== Mesocricetus auratus Srprb Signal recognition particle receptor subunit beta ==

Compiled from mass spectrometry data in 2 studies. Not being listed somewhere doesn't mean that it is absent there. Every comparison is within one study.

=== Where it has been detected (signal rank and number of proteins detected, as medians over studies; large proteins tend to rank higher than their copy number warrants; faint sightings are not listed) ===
BHK-21 cells — rank 1000 of 7000 (1 study)
inferior colliculus — rank 2300 of 5000 (1 study)

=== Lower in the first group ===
hamster BHK-21 fibroblast cells; 4 °C cold exposure vs 37 °C: 1.5-fold (n=4)